SESN2 – Sestrin-2, Homo sapiens

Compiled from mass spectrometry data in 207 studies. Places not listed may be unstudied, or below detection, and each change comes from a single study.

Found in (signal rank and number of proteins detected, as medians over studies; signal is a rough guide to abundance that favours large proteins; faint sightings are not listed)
IMR-90 cells [rank 1200 of 8800 (1 study)]
Flp-In 293 cells [rank 1300 of 7700 (1 study)]
H460 cells [rank 1800 of 6500 (1 study)]
KMS-34 cells [rank 1700 of 4700 (1 study)]
HEK293 Flp-In cells [rank 2300 of 8400 (1 study)]
RPMI-8226 cells [rank 2400 of 6200 (2 studies, 1600 to 3100)]
HEK293T cells [rank 2600 of 6300 (19 studies, middle half 1900 to 3300)]
colorectal cancer organoids [rank 2700 of 6200 (1 study)]
K562 cells [rank 2900 of 6900 (16 studies, middle half 2300 to 3600)]
iPSC-derived cortical neurons [rank 2400 of 4600 (1 study)]
KBM-7 cells [rank 3100 of 7500 (1 study)]
organotypic epidermis [rank 3000 of 6700 (1 study)]
skin [rank 2200 of 3400 (1 study)]
AMO-1 cells [rank 2800 of 5300 (1 study)]
dermal fibroblasts [rank 3200 of 7100 (2 studies, 2300 to 4200)]
HMy2.C1R cells [rank 3500 of 7700 (1 study)]
HEK293 cells [rank 3300 of 7200 (17 studies, middle half 2800 to 3800)]
H441 cells [rank 3500 of 7700 (2 studies, 3400 to 3600)]
Flp-In T-REx 293 cells [rank 3600 of 8300 (1 study)]
BT40 cells [rank 2700 of 4600 (1 study)]
T-REx-293 cells [rank 3900 of 8900 (1 study)]
THP-1 cells [rank 3300 of 6200 (2 studies, 2900 to 3700)]
U-87 MG cells [rank 3900 of 7900 (2 studies)]
trophectoderm-like cells [rank 4100 of 8600 (1 study)]
MCF7 and T47D cells [rank 3800 of 7400 (1 study)]
prostate cancer cells [rank 4400 of 9600 (1 study)]
A549-ACE2 cells [rank 3200 of 5100 (1 study)]
A549-ACE2 cells (Homo sapiens with Severe acute respiratory syndrome coronavirus 2) [rank 3300 of 5200 (1 study)]
soleus muscle [rank 3500 of 5800 (1 study)]
iPSC-derived endothelial cells [rank 3800 of 6700 (1 study)]
cultured cancer cells [rank 4200 of 8300 (1 study)]
cerebral organoids [rank 4100 of 7200 (2 studies, 3600 to 4500)]
GP2d cells [rank 4000 of 6700 (1 study)]
pancreatic cancer cells [rank 3800 of 6300 (3 studies, 2600 to 4100)]
HAP1 cells [rank 4500 of 8600 (3 studies, 2300 to 6300)]
MEG-01 cells [rank 4200 of 7400 (1 study)]
SUM159PT cells [rank 3900 of 6400 (1 study)]
H1299 cells [rank 4200 of 7500 (2 studies, 4200 to 4300)]
cholangiocytes [rank 4300 of 7500 (1 study)]
NCI-H660 cells [rank 4800 of 9500 (1 study)]
HT-1080 cells [rank 4600 of 8900 (1 study)]
Jurkat cells [rank 4300 of 7600 (4 studies, 3700 to 5400)]
iPSC-derived astrocytes (Homo sapiens with JC polyomavirus) [rank 4300 of 7600 (1 study)]
differentiated neural progenitor cells [rank 3900 of 5900 (1 study)]
U2OS cells [rank 4800 of 8700 (3 studies, 980 to 6400)]
HFFF-TERT fibroblasts (Homo sapiens with Human betaherpesvirus 5) [rank 4600 of 7800 (1 study)]
kidney endothelial cells [rank 4800 of 8500 (1 study)]
NALM-6 cells [rank 4800 of 8100 (1 study)]
MEL202 R625G-DEG cells [rank 4700 of 7900 (1 study)]
MM.1S cells [rank 4200 of 6200 (2 studies, 3700 to 4700)]
lung endothelial cells [rank 4900 of 8500 (1 study)]
iPSC-derived astrocytes [rank 4400 of 6900 (2 studies, 4200 to 4700)]
A2780 cells [rank 4700 of 7600 (2 studies, 4100 to 5300)]
RKO cells [rank 4600 of 7300 (3 studies, 3400 to 4900)]
glioblastoma [rank 4900 of 8300 (2 studies, 3400 to 6500)]
cardiac endothelial cells [rank 5000 of 8400 (1 study)]
induced pluripotent stem cells [rank 4900 of 8100 (3 studies, 4100 to 5000)]
jejunal enteroids [rank 4500 of 6700 (1 study)]
LPS141 cells [rank 5000 of 8200 (1 study)]
renal proximal tubular epithelial cells [rank 4800 of 7500 (1 study)]
cancer cell lines [rank 4700 of 7300 (1 study)]
liver endothelial cells [rank 5100 of 8400 (1 study)]
DLD-1 cells [rank 5300 of 9300 (2 studies, 5100 to 5600)]
skin fibroblasts [rank 4800 of 7300 (2 studies, 3700 to 5800)]
LS180 cells [rank 5800 of 11000 (1 study)]
LNCaP cells [rank 4600 of 6700 (3 studies, 3900 to 4700)]
MD55A3 cells [rank 4900 of 7700 (1 study)]
brain endothelial cells [rank 5200 of 8500 (1 study)]
neural stem cells [rank 5100 of 8400 (2 studies, 3900 to 6400)]
HFFF-TERT fibroblasts (Homo sapiens with human cytomegalovirus) [rank 4800 of 7300 (1 study)]
cardiac organoids [rank 4600 of 6600 (1 study)]
aortic endothelial cells [rank 5200 of 8600 (1 study)]
MDA-MB-231 cells [rank 4600 of 6600 (3 studies, 200 to 5700)]
articular chondrocytes [rank 4900 of 7200 (1 study)]
kidney tubular epithelial cells [rank 5500 of 9200 (1 study)]
renal proximal tubular epithelial cells (Homo sapiens with BK polyomavirus) [rank 5000 of 7500 (1 study)]
HMC3 cells [rank 5200 of 8200 (1 study)]
iPSC-derived cardiomyocytes [rank 5400 of 8800 (2 studies, 3600 to 7300)]
induced neurons [rank 5100 of 7600 (3 studies, 4100 to 6900)]
blood outgrowth endothelial cells [rank 5300 of 8300 (1 study)]
urothelial cells [rank 5100 of 7500 (1 study)]
endothelial colony forming cells [rank 5400 of 8300 (1 study)]
Huh7 cells [rank 6000 of 10000 (2 studies, 4900 to 7200)]
MV4-11 cells [rank 5100 of 7400 (1 study)]
HUVEC [rank 5500 of 8500 (1 study)]
urothelial cells (Homo sapiens with BK polyomavirus) [rank 5200 of 7500 (1 study)]
lentoid bodies [rank 5600 of 8700 (1 study)]
A431 cells [rank 5300 of 7900 (1 study)]
MCF7 cells [rank 5700 of 8900 (1 study)]
embryoid bodies [rank 5800 of 8900 (1 study)]
iPSC-derived dopaminergic neurons [rank 5900 of 8800 (1 study)]
foreskin fibroblasts [rank 6000 of 8800 (1 study)]
PSN1 cells [rank 6100 of 8900 (1 study)]
embryonic stem cells [rank 6200 of 8900 (1 study)]
SNU-C5 cells (Homo sapiens with Escherichia coli) [rank 6400 of 9100 (1 study)]
MDA-MB-468 cells [rank 7300 of 11000 (1 study)]

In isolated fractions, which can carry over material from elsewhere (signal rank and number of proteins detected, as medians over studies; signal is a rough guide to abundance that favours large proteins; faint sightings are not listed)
HEK293 cells, polysome fractions 9-10 [rank 810 of 2900 (1 study)]

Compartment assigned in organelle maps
cytosol [U2OS cells, HEK293 cells, SGBS adipocytes, SGBS preadipocytes]
cytosol, including cytoskeleton [HCC827 cells]

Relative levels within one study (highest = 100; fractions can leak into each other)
HCC1419 cells 100, CAL-51 cells 76, T47D cells 65, MCF7 cells 61, down to HCC38 cells 35
SUM185PE cells 100, MDA-MB-231 cells 96, BT-549 cells 94, MDA-MB-453 cells 74, down to HCC2157 cells 42
HEK293T cells 100, Jurkat cells 40, CAL-33 cells 23, SK-N-AS cells 11
HEK293T cells 100, U2OS cells 37, HCT116 cells 22, RPE1 cells 16
K562 cells 100, Jurkat cells 27, LPS141 cells 27, A431 cells 20, down to NCI-H1975 cells 3
K562 cells 100, NOMO-1 cells 34, MOLM-16 cells 17

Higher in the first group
6 Gy irradiation (48 h) vs untreated, in PBRM1 knockout cells [human 1BR3-hTERT immortalized fibroblasts]: 2.8× (n=2)
riboflavin-deficient vs 1 µM riboflavin medium, 96 h [human A375 melanoma cells]: 1.5× (n=5)
riboflavin-deficient vs 1 µM riboflavin medium, 144 h [human A375 melanoma cells]: 2.2× (n=5)
bleomycin (60 ug/mL, 72 h) vs DMSO control [human A549 lung adenocarcinoma cells]: 3.2× (n=5)
influenza A virus infection (18 h) vs mock [human A549 cells]: 3× (n=3)
triciribine (6 h) vs DMSO (6 h) [human ALL-SIL T-cell acute lymphoblastic leukemia cells]: 1.3× (n=4)
LPS (24 h) vs untreated [differentiated polarized monolayers of human ARPE-19 cells]: 1.6× (n=3)
48 h after BCR stimulation vs before stimulation [primary chronic lymphocytic leukemia B cells from peripheral blood of patients, cultured ex vivo]: quantified only in 48 h (n=6)
96 h after BCR stimulation vs before stimulation [primary chronic lymphocytic leukemia B cells from peripheral blood of patients, cultured ex vivo]: quantified only in 96 h (n=6)
interferon gamma (600 ng/ml, 48 h) vs DMSO vehicle control [colorectal cancer patient-derived organoid cells expanded in culture]: 1.7× (n=3)
everolimus vs DMSO [CT5-3hTERT cancer-associated fibroblast spheroids]: 3.1× (n=3)
Toxoplasma gondii infection vs uninfected [cultured human cells]: 1.6× (n=6)
covalent PIN1 inhibitor CL41 vs DMSO [cultured human cells]: 2.4× (n=2)
covalent PIN1 inhibitor CL71 vs DMSO [cultured human cells]: 1.7× (n=2)
Torin plus CK2 inhibitor vs Torin alone [cultured human cells (FamC set)]: 1.5× (n=4)
cysteine vs untreated [human cultured cells]: 2.2× (n=3)
GC7 vs untreated [human DU145 prostate cancer cells]: 2.4× (n=3)
late basophilic stage vs proerythroblast/early basophilic stage [FACS-sorted erythroid cells from in vitro differentiation of human CD34+ hematopoietic stem and progenitor cells]: 2.2× (n=4)
HSV-1 infection 36 h vs 0 h [human gingival fibroblasts cultured in vitro]: 1.6× (n=3)
HSV-1 infection 72 h vs 0 h [human gingival fibroblasts cultured in vitro]: 2.3× (n=3)
5 µM FRB44 vs untreated [patient-derived GNS166 glioma stem cells cultured as adherent neural stem cell cultures]: 1.9× (n=4)
5 µM FRB56 vs untreated [patient-derived GNS166 glioma stem cells cultured as adherent neural stem cell cultures]: 2.2× (n=4)
YRDC knockdown vs control knockdown, both in high threonine medium [human GSC456 glioblastoma stem cells]: 2× (n=4)
auxin-induced UPF1 depletion (6 h) vs DMSO [human HCT116 cells with auxin-inducible degron-tagged UPF1]: 1.9× (n=4)
auxin-induced UPF1 depletion (12 h) vs DMSO [human HCT116 cells with auxin-inducible degron-tagged UPF1]: 5.1× (n=3)
auxin-induced UPF1 depletion (15 h) vs DMSO [human HCT116 cells with auxin-inducible degron-tagged UPF1]: 5.2× (n=5)
auxin-induced UPF1 depletion (18 h) vs DMSO [human HCT116 cells with auxin-inducible degron-tagged UPF1]: 5.2× (n=5)
auxin-induced UPF1 depletion (24 h) vs DMSO [human HCT116 cells with auxin-inducible degron-tagged UPF1]: 6.3× (n=4)
0.2 mM palmitic acid (24 h) vs BSA vehicle [human HCT15 colon cancer cells]: 2.1× (n=6)
KRAS G12D vs wild-type KRAS expression [human HEK293 Flp-In T-REx cells with tetracycline-induced KRAS-APEX2 fusion]: 1.6× (n=3)
MG132 vs untreated, in wild type [cytosolic fraction of human HEK293 cells]: 1.5× (n=3)
hypoxia (1% O2, 1 week) vs normoxia (21% O2) [human HEK293 wild-type cells]: 2.5× (n=3)
doxycycline-induced AFG3L2 E408Q vs uninduced (DMSO) [human HEK cells with inducible His-tagged AFG3L2]: 1.6× (n=5)
doxycycline-induced wild-type SPG7 vs uninduced (DMSO) [human HEK cells with inducible His-tagged SPG7]: 1.6× (n=5)
doxycycline-induced SPG7 E409Q vs uninduced (DMSO) [human HEK cells with inducible His-tagged SPG7]: 2.7× (n=5)
chronic heat stress 39 °C for 1 day vs 37 °C, wild type [human HEK293T cells]: 1.7× (n=3)
NDUFA8 knockout vs wild type [human HEK293T cells]: 1.6× (n=3)
ATP5PD knockout vs wild type [human HEK293T cells]: 1.9× (n=3)
cysteine-free medium vs complete medium (24 h) [human HEK293T cells]: 2.1× (n=4)
10-fold excess cysteine vs complete medium (24 h) [human HEK293T cells]: 1.9× (n=4)
MG132 vs DMSO in complete medium [human HEK293T cells]: 5.3× (n=4)
MG132 vs DMSO in cysteine-free medium [human HEK293T cells]: 3.8× (n=4); this study has 3 more such comparisons
HNF4A DNA-binding domain deletion vs wild type, at day 16 [immature hepatocytes (day 16 of differentiation) derived from human embryonic stem cells]: 1.8× (n=4)
acetaminophen plus interleukin-6 vs interleukin-6 alone [human HepG2 hepatoma cells]: 2.1× (n=3)
diclofenac plus interleukin-6 vs interleukin-6 alone [human HepG2 hepatoma cells]: 1.5× (n=3)
acetaminophen vs DMSO vehicle [human HepG2 hepatoma cells]: 1.8× (n=3)
MG132 (from 2 h after infection) vs no MG132, in vaccinia virus infection at 12 h [human HFFF-TERT fibroblasts]: 1.4× (n=3)
elesclomol with CuCl2 vs vehicle (DMSO) [human HT-1080 fibrosarcoma cells]: 3.5× (n=3)
NCGC-6782 (1 µM, 24 h) vs DMSO [human HT-1080 cells]: 2.2× (n=4)
PSTK knockout vs wild type, both treated with BSO [human HT-1080 cells]: 4.3× (n=5)
BSO vs untreated, in PSTK knockout cells [human HT-1080 cells]: 3× (n=5)
PHD2 and GSTP1 double knockout vs control [human HT29 colorectal cancer cells]: 2.1× (n=3)
10 mM FAC with copper vs untreated [human Huh7 hepatoma cells]: 1.7× (n=4)
replicative senescent vs proliferative [NP-40-soluble fraction of human IMR90 lung fibroblasts]: 1.7× (n=4)
replicative senescent vs proliferative, both ATP-supplemented [NP-40-soluble fraction of human IMR90 lung fibroblasts]: 1.7× (n=4)
DMAG-17 (3 days) vs untreated [proliferative early-passage human IMR90 lung fibroblasts]: 1.5× (n=3)
serum starvation (0.01% FBS, 1 day) vs complete medium [proliferative early-passage human IMR90 lung fibroblasts]: 3.5× (n=3)
hydrogen peroxide (2 h, lysed 24 h later) vs untreated [proliferative early-passage human IMR90 lung fibroblasts]: 5.1× (n=3)
8 uM Bortezomib (4 h) vs untreated, proliferative cells [human IMR90 lung fibroblasts]: 1.7× (n=4)
8 uM Bortezomib (4 h) vs untreated, senescent cells [human IMR90 lung fibroblasts]: 1.6× (n=4)
day 4 vs day 0 of neuronal differentiation [H9 human embryonic stem cells differentiating into induced neurons by NGN2 induction]: 1.7× (n=2)
day 6 vs day 0 of neuronal differentiation [H9 human embryonic stem cells differentiating into induced neurons by NGN2 induction]: 1.9× (n=2)
day 8 vs day 0 of neuronal differentiation [H9 human embryonic stem cells differentiating into induced neurons by NGN2 induction]: 2.5× (n=2)
day 10 vs day 0 of neuronal differentiation [H9 human embryonic stem cells differentiating into induced neurons by NGN2 induction]: 2.5× (n=2)
day 12 vs day 0 of neuronal differentiation [H9 human embryonic stem cells differentiating into induced neurons by NGN2 induction]: 2.5× (n=2)
day 7 of neuronal differentiation vs undifferentiated iPSCs [human KOLF2.1J iPSCs differentiated into neurons in culture]: 2.7× (n=5)
day 10 of neuronal differentiation vs undifferentiated iPSCs [human KOLF2.1J iPSCs differentiated into neurons in culture]: 4.5× (n=5)
day 14 of neuronal differentiation vs undifferentiated iPSCs [human KOLF2.1J iPSCs differentiated into neurons in culture]: 5.1× (n=5)
day 21 of neuronal differentiation vs undifferentiated iPSCs [human KOLF2.1J iPSCs differentiated into neurons in culture]: 2.5× (n=5)
day 28 of neuronal differentiation vs undifferentiated iPSCs [human KOLF2.1J iPSCs differentiated into neurons in culture]: 3.5× (n=5)
day 4 of differentiation vs day 0 iPSCs [human Ff-I01 iPSCs differentiated into hepatocyte-like cells in 2D culture]: 2.4× (n=2)
day 7 of differentiation vs day 0 iPSCs [human Ff-I01 iPSCs differentiated into hepatocyte-like cells in 2D culture]: 1.5× (n=3)
day 21 of differentiation vs day 0 iPSCs [human Ff-I01 iPSCs differentiated into hepatocyte-like cells in 2D culture]: 2.4× (n=3)
erdafitinib-resistant vs parental [human JMSU1 bladder cancer cells]: 1.6× (n=3)
triciribine (6 h) vs DMSO (6 h) [human KASUMI-2 acute lymphoblastic leukemia cells]: 1.4× (n=4)
triciribine (24 h) vs DMSO (24 h) [human KASUMI-2 acute lymphoblastic leukemia cells]: 1.5× (n=4)
FGF2 (24 h) vs control [human MCF-7 breast cancer cells]: quantified only in FGF2 24 h (n=3)
FGF4 (24 h) vs control [human MCF-7 breast cancer cells]: quantified only in FGF4 24 h (n=3)
TR-57 (150 nM, 48 h) vs DMSO vehicle [human MDA-MB-231 triple-negative breast cancer cells]: 1.8× (n=11)
CD44 siRNA knockdown vs control [human MDA-MB-468 breast cancer cells]: 1.4× (n=3)
doxycycline-induced CTTN knockdown vs uninduced [Mel-167 circulating melanoma tumor cell line with doxycycline-inducible CTTN shRNA]: 2.1× (n=3)
talazoparib (50 nM, 48 h) vs DMSO [human MEL202 uveal melanoma cells with SF3B1 R625G mutation]: 1.3× (n=3)
JPH203 vs untreated [human MIA PaCa-2 pancreatic cancer cells]: 2× (n=3)
IFN-γ (48 h) vs no IFN-γ, both with negative control siRNA [human NCI-H1944 lung adenocarcinoma cells]: 2.7× (n=3)
IFN-γ (24 h) vs no IFN-γ, both with PTP4A1 siRNA [human NCI-H1944 lung adenocarcinoma cells]: 1.4× (n=3)
IFN-γ (48 h) vs no IFN-γ, both with PTP4A1 siRNA [human NCI-H1944 lung adenocarcinoma cells]: 2× (n=3)
doxycycline-induced CDS2 knockout vs DMSO vehicle [human OMM2.5 uveal melanoma cells expressing Cas9 with a doxycycline-inducible CDS2 sgRNA]: 1.8× (n=3)
triciribine (6 h) vs DMSO (6 h) [human P12-ICHIKAWA T-cell acute lymphoblastic leukemia cells]: 1.7× (n=4)
compound T (48 h) vs DMSO [human PC3 cells]: 3.5× (n=3)
β-boswellic acid (50 µM, 48 h) vs untreated [human PC-3 prostate cancer cells]: 3× (n=3)
day 18 vs day 0 of neuronal induction, 3D culture [human ReNcell neural stem cells differentiated into neurons]: 1.7× (n=2)
CTCF degradation by IAA (12 h) vs untreated [human SEM B-cell acute lymphoblastic leukemia cells carrying an auxin-inducible degron on CTCF]: 1.5× (n=3)
CTCF degradation by IAA (24 h) vs untreated [human SEM B-cell acute lymphoblastic leukemia cells carrying an auxin-inducible degron on CTCF]: 1.5× (n=3)
CTCF degradation by IAA (48 h) vs untreated [human SEM B-cell acute lymphoblastic leukemia cells carrying an auxin-inducible degron on CTCF]: 1.6× (n=3)
10 µM TBBPA vs DMSO (4 days) [in vitro differentiated human SGBS adipocytes]: 2.6× (n=4)
10 µM TCBPA vs DMSO (4 days) [in vitro differentiated human SGBS adipocytes]: 2.3× (n=4)
10 µM TBBPA vs DMSO (8 days) [in vitro differentiated human SGBS adipocytes]: 2.4× (n=4)
10 µM TCBPA vs DMSO (8 days) [in vitro differentiated human SGBS adipocytes]: 2.9× (n=4)
differentiation for 10 days vs undifferentiated, wild type [human SH-SY5Y neuroblastoma cells]: 2.9× (n=3)
CDS2 knockout vs control sgRNA [human SK-MEL-2 melanoma cells]: 2.5× (n=4)
DON plus prostratin vs untreated [human U1 promonocytic cells latently infected with HIV-1]: 1.9× (n=3)
temozolomide for 3 days vs untreated [human U251 glioblastoma cells under continuous temozolomide treatment]: 2× (n=5)
temozolomide for 6 days vs untreated [human U251 glioblastoma cells under continuous temozolomide treatment]: 2.5× (n=5)
temozolomide for 10 days vs untreated [human U251 glioblastoma cells under continuous temozolomide treatment]: 1.8× (n=5)
Nutlin-3a (24 h) vs DMSO, in parental cells [human U2OS osteosarcoma cells]: 2.4× (n=10)
Nutlin-3a (24 h) vs DMSO, in RFX7 knock-out cells [human U2OS osteosarcoma cells]: 2.6× (n=10)
EL133 vs DMSO [human U2OS cells]: 1.9× (n=4)
Bardoxolone vs DMSO [human U2OS cells]: 2× (n=4)
100 mM ethanol for 48 h vs untreated [human VL-17A cells (HepG2 derivative overexpressing alcohol dehydrogenase and CYP2E1)]: 2.2× (n=5)

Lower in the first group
osteogenic induction for 14 days vs growth medium (day 0), control shRNA cells [human ASC/TERT1 adipose-derived mesenchymal stem cells carrying a control shRNA vector]: 2.1× (n=3)
STBD1 siRNA knockdown vs control siRNA [human clear cell renal cell carcinoma (ccRCC) cell line cells]: 1.7× (n=3)
cortical organoids (IDMA medium) vs undifferentiated iPSCs [10-week cortical organoids differentiated from human induced pluripotent stem cells vs human induced pluripotent stem cells (UCLiOO017-A-1 line)]: quantified only in iPSC (n=3)
Torin vs DMSO [cultured human cells (FamC set)]: 1.6× (n=4)
indisulam (24 h) vs DMSO [human HCT116 cells]: 1.8× (n=6)
BI03058451 (1 µM, 24 h) vs DMSO [human HEK293 cells]: 1.3× (n=3)
cycloheximide (100 µg/ml, 24 h) vs DMSO [human HEK293 cells]: 1.4× (n=3)
CC-885 (1 µM, 24 h) vs DMSO [human HEK293 cells]: 1.4× (n=3)
chronic heat stress 39 °C for 4 days vs 37 °C, wild type [human HEK293T cells]: 1.7× (n=3)
chronic heat stress 39 °C for 1 day vs 37 °C, Hsp90α knockout [human HEK293T cells]: 2.1× (n=3)
DMAC1 knockout vs wild type [human HEK293T cells]: 1.6× (n=3)
venetoclax-azacitidine resistant subline vs parental [human HL-60 acute myeloid leukemia cells]: 6.2× (n=4)
HTT antisense oligonucleotide vs non-targeting control antisense oligonucleotide [human iPSC-derived cortical neurons]: 3.3× (n=5)
10 nM R1881 vs ethanol vehicle [human LNCaP cells grown in charcoal-stripped serum medium]: 1.9× (n=3)
100 nM crenolanib vs DMSO control [human MOLM-14 acute myeloid leukemia cells]: 2.6× (n=3)
crenolanib plus HPI-1 combination vs DMSO control [human MOLM-14 acute myeloid leukemia cells]: 1.3× (n=3)
RMC-7977 (168 h) vs DMSO [human PANC-1 pancreatic cancer cells]: 1.7× (n=3)
JNJ-64619178 plus indisulam (96 h) vs DMSO [human PSN1 pancreatic cancer cells]: 1.7× (n=8)
day 3 vs day 0 of neuronal induction, 2D culture [human ReNcell neural stem cells differentiated into neurons]: 1.4× (n=2)
day 8 vs day 0 of neuronal induction, 2D culture [human ReNcell neural stem cells differentiated into neurons]: 1.4× (n=2)
PMA-differentiated M0 macrophages vs undifferentiated THP-1 monocytes [PMA-differentiated human THP-1 macrophages vs human THP-1 cells]: quantified only in THP-1 monocytes (n=3)

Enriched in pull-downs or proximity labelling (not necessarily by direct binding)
APEX2-ULK1 vs APEX2 alone, both with non-targeting siRNA [APEX2 proximity-labelling streptavidin pull-downs from human HEK293 Flp-In T-REx cells]: quantified only in APEX2-ULK1, control siRNA (n=3)
APEX2-ULK1 vs APEX2 alone, both with FIP200 siRNA [APEX2 proximity-labelling streptavidin pull-downs from human HEK293 Flp-In T-REx cells]: 4.5× (n=3)
673A-MA probe pull-down vs DMSO no-probe control [streptavidin pull-downs from human cells with doxycycline-induced NRAS Q61R expression after 14 days of senescence induction]: 5.6× (n=4)
TurboID-TRIM52 pull-down vs TurboID-EGFP pull-down, both with epoxomicin [streptavidin pull-downs of biotinylated proteins from human RKO cells expressing TurboID-TRIM52 vs streptavidin pull-downs of biotinylated proteins from human RKO cells expressing TurboID-EGFP]: 3.2× (n=3)
APEX2-ULK1 wild type vs APEX2 alone, both tethered to mitochondria [APEX2 proximity-labelling streptavidin pull-downs from human U2OS Flp-In T-REx cells expressing mitochondria-anchored FRB-FIS1]: quantified only in ULK1 wild-type (n=3)

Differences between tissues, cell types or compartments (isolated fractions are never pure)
microsomes vs cell lysate [human HEK293T cells expressing cleavable epitope-tagged SEC61b]: 1.6× lower (n=3)

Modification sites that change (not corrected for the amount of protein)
S249 phosphorylation (P58004): 30 min anti-IgM stimulation vs unstimulated, both with DMSO solvent [human BL-2 Burkitt lymphoma cells]: 1.6× higher (n=2)
S249 phosphorylation (P58004): 10% serum (10 min) vs untreated [human cardiac myocytes (HCM) in culture]: 3.5× higher (n=4)
S249 phosphorylation (P58004): VEGFA (15 min) vs untreated [human coronary artery endothelial cells in culture]: quantified only in VEGFA 15 min (n=4)
S249 phosphorylation (P58004): 10% serum (10 min) vs untreated [human HaCaT cells]: 13× higher (n=4)